## Metabolites identified in a 72-hour Lactobacillus gasseri culture grown without bile acids

Lactobacillus gasseri strain MV-22, a lactic acid bacterium of the human gut and vagina, was grown for 72 hours in growth medium without added bile acids. It is the control for cultures given bile acids, which gut bacteria can take up, deconjugate and chemically modify. The whole culture, cells together with spent medium, was analysed by untargeted LC-MS/MS, and compounds were named by matching their fragment spectra to reference libraries.

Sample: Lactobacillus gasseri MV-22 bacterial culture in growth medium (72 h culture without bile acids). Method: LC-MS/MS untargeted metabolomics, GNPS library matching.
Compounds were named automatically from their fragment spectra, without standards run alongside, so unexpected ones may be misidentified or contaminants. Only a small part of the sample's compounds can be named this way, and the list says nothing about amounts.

C10:0 N-Acyl arginine
cyclo(Tyr-Pro)
Indolelactic acid
N1-Acetylspermidine
Phe-C6:0

Indolelactic acid is a well-known product of tryptophan breakdown by lactobacilli, and N1-acetylspermidine comes from polyamine metabolism. Two N-acyl amino acids were also matched, an arginine carrying a C10 fatty acyl chain and a phenylalanine carrying a C6 chain, which are a class of fatty acid–amino acid conjugates made by gut bacteria. Cyclo(Tyr-Pro) is a diketopiperazine produced by many bacteria, but such cyclic dipeptides also form when peptide-rich media are heat-sterilized, so its origin here is uncertain.